== Sus scrofa Uncharacterized protein (ANK3) ==

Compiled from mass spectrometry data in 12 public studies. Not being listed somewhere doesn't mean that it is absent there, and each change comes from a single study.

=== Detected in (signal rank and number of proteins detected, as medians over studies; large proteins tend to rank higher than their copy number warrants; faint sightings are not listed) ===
left ventricle | no. 200 of 5000 (1 study)
right ventricle | no. 210 of 5000 (1 study)
kidney | no. 180 of 3300 (1 study)
left atrium | no. 250 of 5200 (1 study)
right atrium | no. 320 of 5200 (1 study)
endometrium | no. 540 of 5100 (1 study)
heart | no. 290 of 1400 (1 study)
heart left ventricle | no. 380 of 1300 (1 study)
skeletal muscle | no. 1500 of 3000 (1 study)
pancreas | no. 2300 of 6000 (1 study)
duodenum | no. 1800 of 3500 (1 study)
lung lower lobe | no. 1800 of 3200 (1 study)
lung upper lobe | no. 2000 of 2900 (1 study)
lung | no. 3100 of 4600 (1 study)
liver | no. 3900 of 5600 (1 study)

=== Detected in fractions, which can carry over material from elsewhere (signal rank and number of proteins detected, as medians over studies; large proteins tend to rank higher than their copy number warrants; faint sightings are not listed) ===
gastric parietal cells, stimulation-associated vesicles | no. 480 of 2400 (1 study)
gastric parietal cells, tubulovesicles | no. 610 of 2400 (1 study)